# ZNF444 (Zinc finger protein 444), Homo sapiens

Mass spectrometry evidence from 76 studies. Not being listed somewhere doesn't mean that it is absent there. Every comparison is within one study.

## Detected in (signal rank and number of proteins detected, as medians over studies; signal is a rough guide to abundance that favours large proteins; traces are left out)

  Flp-In T-REx 293 cells: #2100 of 8300 (1 study)
  Huh7 cells (Homo sapiens with SARS coronavirus): #2100 of 6500 (1 study)
  cancer cell lines: #3100 of 7300 (1 study)
  Huh7 cells (Homo sapiens with MERS coronavirus): #3000 of 6900 (1 study)
  PANC-1 cells: #3400 of 7800 (1 study)
  Huh7 cells: #3600 of 7900 (6 studies, 1700 to 4300)
  HAP1 cells: #3700 of 8300 (2 studies, 3400 to 4100)
  Huh7 cells (Homo sapiens with Severe acute respiratory syndrome coronavirus 2): #3600 of 7600 (1 study)
  2-cell embryo: #3700 of 6100 (1 study)
  HepG2 cells: #4300 of 8200 (3 studies, 1700 to 6200)
  HEK293T cells: #4400 of 8100 (7 studies, 3000 to 6100)
  blastocyst: #3900 of 5800 (1 study)
  HEK293 cells: #4600 of 8000 (10 studies, middle half 4100 to 5100)
  prostate cancer cells: #5200 of 9600 (1 study)
  293T cells (Homo sapiens with Severe acute respiratory syndrome coronavirus 2): #4900 of 7600 (1 study)
  293T cells: #4900 of 7600 (1 study)
  melanoma: #4900 of 7300 (1 study)
  1BR3-hTERT cells: #5000 of 7400 (1 study)
  Caco-2 cells: #5000 of 7400 (1 study)
  CD4+ T cells: #5100 of 7700 (1 study)
  Calu-3 cells: #5000 of 7400 (1 study)
  Caco-2 cells (Homo sapiens with Severe acute respiratory syndrome coronavirus 2): #5100 of 7400 (1 study)
  T-REx-293 cells: #5600 of 8900 (1 study)
  A549 cells: #5800 of 8700 (2 studies, 5100 to 6500)
  induced pluripotent stem cells: #5900 of 8800 (2 studies, 5100 to 6700)
  SK-MEL-28 cells: #6600 of 11000 (1 study)
  HCT116 cells: #6700 of 11000 (1 study)
  1321N1 cells: #7300 of 11000 (1 study)
  LS180 cells: #7500 of 11000 (1 study)

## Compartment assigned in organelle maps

  nucleus: NCI-H1568 cells, NCI-H2009 cells, NCI-H727 cells
  nucleus, including speckles: HCC827 cells

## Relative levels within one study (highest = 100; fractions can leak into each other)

  liver cancer cell lines 100, bone cancer cell lines 99, prostate cancer cell lines 87, esophagus cancer cell lines 76, down to stomach cancer cell lines 32
  MDA-MB-157 cells 100, HCC1143 cells 83, MCF7 cells 79, CAL-51 cells 76, down to BT-20 cells 45
  SUM185PE cells 100, HCC1937 cells 25, BT-549 cells 20, MDA-MB-453 cells 17, down to MDA-MB-231 cells 10
  Jurkat cells 100, HPB-ALL cells 90, MOLT-16 cells 82, COG-LL-317 cells 78, down to COG-LL-394h cells 27
  fractions of neural stem cells: nucleus 100, whole 26, cytosol 15

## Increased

  human A673 Ewing sarcoma cells with doxycycline-inducible EWSR1-FLI1 shRNA; doxycycline-induced EWSR1-FLI1 knockdown vs untreated: 1.7x (n=3)
  primary B cells isolated from human peripheral blood and cultured; EBV infection (2 days) vs uninfected: 2.1x (n=3)
  primary B cells isolated from human peripheral blood and cultured; EBV infection (4 days) vs uninfected: 1.9x (n=3)
  primary B cells isolated from human peripheral blood and cultured; EBV infection (14 days) vs uninfected: 2.1x (n=3)
  human HCT-116 colon cancer cells; CB039 (24 h) vs DMSO: 1.6x (n=4)
  human HEK293T cells; cysteine-free medium vs complete medium (24 h): 2.2x (n=4)
  human HEK293T cells; MLN4924 vs DMSO in complete medium: 1.5x (n=4)
  human HEK293T cells; MG132 vs DMSO in cysteine-free medium: 1.5x (n=4)
  human HEK293T cells; MLN4924 vs DMSO in cysteine-free medium: 1.6x (n=4)
  human HT-1080 fibrosarcoma cells; elesclomol with CuCl2 vs vehicle (DMSO): 1.8x (n=3)
  human Ff-I01 iPSCs differentiated into hepatocyte-like cells in 2D culture; day 7 of differentiation vs day 0 iPSCs: 1.9x (n=3)
  human Ff-I01 iPSCs differentiated into hepatocyte-like cells in 2D culture; day 9 of differentiation vs day 0 iPSCs: 1.6x (n=3)
  human Ff-I01 iPSCs differentiated into hepatocyte-like cells in 2D culture; day 11 of differentiation vs day 0 iPSCs: 1.4x (n=3)
  human JMSU1 bladder cancer cells; erdafitinib-resistant vs parental: 1.5x (n=3)

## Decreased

  human A431 epidermoid carcinoma cells; gefitinib (48 h) vs untreated, both with control siRNA: 1.3x (n=3)
  human Calu-3 cells; SARS-CoV-2 infection (24 h) vs mock: 1.4x (n=3)
  human cerebral organoids derived from stem cells; day 70 vs day 0 of differentiation: 1.9x (n=4)
  human cerebral organoids derived from stem cells; day 120 vs day 0 of differentiation: 1.9x (n=4)
  human HCT116 cells with auxin-inducible degron-tagged UPF1; auxin-induced UPF1 depletion (24 h) vs DMSO: 2x (n=4)
  human HEK293 cells; COX6B1 knockout vs wild type: 1.7x (n=3)
  human HEK293T cells; chronic heat stress 39 °C for 4 days vs 37 °C, Hsp90α knockout: 5.3x (n=3)
  human HEK293T cells; chronic heat stress 39 °C for 1 day vs 37 °C, Hsp90β knockout: 1.6x (n=3)
  human HEK293T cells; chronic heat stress 39 °C for 4 days vs 37 °C, Hsp90β knockout: 2.2x (n=3)
  human HepG2 hepatoma cells; acetaminophen vs DMSO vehicle: 2.3x (n=3)
  human HMC3 microglial cells; narciclasine (24 h) vs DMSO: 3x (n=3)
  human HMC3 microglial cells; Torin2 (24 h) vs DMSO: 1.5x (n=3)
  H9 human embryonic stem cells differentiating into induced neurons by NGN2 induction; day 4 vs day 0 of neuronal differentiation: 1.4x (n=2)
  H9 human embryonic stem cells differentiating into induced neurons by NGN2 induction; day 8 vs day 0 of neuronal differentiation: 1.5x (n=2)
  H9 human embryonic stem cells differentiating into induced neurons by NGN2 induction; day 10 vs day 0 of neuronal differentiation: 1.9x (n=2)
  H9 human embryonic stem cells differentiating into induced neurons by NGN2 induction; day 12 vs day 0 of neuronal differentiation: 1.7x (n=2)
  human iPSC-derived cells carrying doxycycline-inducible NGN2, cultured feeder-free; day 7 of neuronal induction vs undifferentiated iPSCs: quantified only in iPSC (n=3)
  human iPSC-derived endothelial cells vs human induced pluripotent stem cells; iPSC-derived endothelial cells (day 21) vs undifferentiated iPSCs: 4.9x (n=3)
  human induced pluripotent stem cells differentiated into keratinocytes in culture; day 17 of differentiation vs day 0: 2x (n=5)
  human KOLF2.1J iPSCs differentiated into neurons in culture; day 10 of neuronal differentiation vs undifferentiated iPSCs: 2.8x (n=5)
  human KOLF2.1J iPSCs differentiated into neurons in culture; day 14 of neuronal differentiation vs undifferentiated iPSCs: 4.3x (n=5)
  immortalized human KM155C25 skeletal muscle satellite cells; differentiation day 3 (72 h) vs proliferating myoblasts (day -1): 1.3x (n=3)
  immortalized human KM155C25 skeletal muscle satellite cells; differentiation day 4 (96 h) vs proliferating myoblasts (day -1): 1.3x (n=3)
  human MDA-MB-231 breast cancer cells; palbociclib (7 days) vs DMSO, in serum-containing medium: 2x (n=2)
  human MDA-MB-231 breast cancer cells; palbociclib (7 days) vs DMSO, serum-free medium for the last 24 h: 1.9x (n=3)
  human PANC-1 pancreatic cancer cells; RMC-7977 (168 h) vs DMSO: 1.8x (n=3)
  human SW620 colorectal adenocarcinoma cells vs human SW480 colorectal adenocarcinoma cells; SW620 vs SW480 cells: 1.4x (n=3)
  formalin-fixed paraffin-embedded testis biopsies from men with azoospermia; hypospermatogenesis vs obstructive azoospermia with normal spermatogenesis: 1.5x (n=9)

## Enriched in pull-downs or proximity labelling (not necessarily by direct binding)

  RIME pull-downs from human 42D enzalutamide-resistant prostate cancer cells; ARNTL pull-down vs IgG, enzalutamide-resistant 42D cells: quantified only in ARNTL 42D (n=4)
  anti-FLAG pull-downs from human HEK293T cells; FLAG-SCRIB pull-down vs control pull-down: quantified only in SCRIB bait (n=9)
  streptavidin pull-downs with biotinylated monobodies from human K562 cell lysate; AS25 monobody pull-down vs HA4 Y87A control monobody pull-down: quantified only in AS25 (n=3)
  RIME pull-downs from human LNCaP prostate cancer cells; ARNTL pull-down vs IgG, cells in FBS: quantified only in ARNTL FBS (n=4)
  RIME pull-downs from human LNCaP prostate cancer cells; ARNTL pull-down vs IgG, cells treated with enzalutamide for 48 h: quantified only in ARNTL enzalutamide (n=4)
  His6-tagged bait pull-downs on m-IMAC columns from human MCF-7 cell lysate; His6-Max pull-down vs His6-GFP control pull-down: 2.9x (n=3, technical repeats)
  immunoprecipitates from human U2OS cells; anti-SUMO2/3 IP vs control IgG IP, in wild-type cells: quantified only in WT SUMO2/3 IP (n=3)
  immunoprecipitates from human U2OS cells; anti-SUMO2/3 IP vs control IgG IP, in SENP3 knockout cells: quantified only in KO SUMO2/3 IP (n=3)

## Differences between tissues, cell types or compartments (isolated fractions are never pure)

  Homo sapiens HEK293F cells; nuclear fraction vs cytoplasmic fraction: quantified only in nucleus input (n=4)
  Homo sapiens; HepG2 cells vs PH5CH hepatocytes: 1.8x higher (n=3)
  human neural stem cells; nucleus vs whole cell input: 3.2x higher (n=4)
  human neural stem cells; nucleus vs cytosol: 5.6x higher (n=4)

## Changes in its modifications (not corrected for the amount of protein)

  S162 phosphorylation (Q8N0Y2): human BL-2 Burkitt lymphoma cells; 30 min anti-IgM stimulation vs unstimulated, both with DMSO solvent: 1.4x higher (n=2)
  S232 phosphorylation (Q8N0Y2): human cardiac myocytes (HCM) in culture; 10% serum (10 min) vs untreated: 4.1x higher (n=4)
  S232 phosphorylation (Q8N0Y2): human HCT116 cells; Salmonella infection (2 h) vs uninfected: 2.1x lower (n=3)
  S232 phosphorylation (Q8N0Y2): human HCT116 cells; Salmonella infection for 2 h vs 30 min: 2.4x lower (n=3)
  S232 phosphorylation (Q8N0Y2): human Jurkat T cells; activation for 15 min vs unstimulated: 4.8x higher (n=3)
  S235 phosphorylation (Q8N0Y2): human 5637 bladder cancer cells; hypoxia and glucose deprivation vs normoxia and glucose-replete: 2.9x lower (n=3)
  S235 phosphorylation (Q8N0Y2): human Jurkat T cells; activation for 15 min vs unstimulated: 3.1x lower (n=3)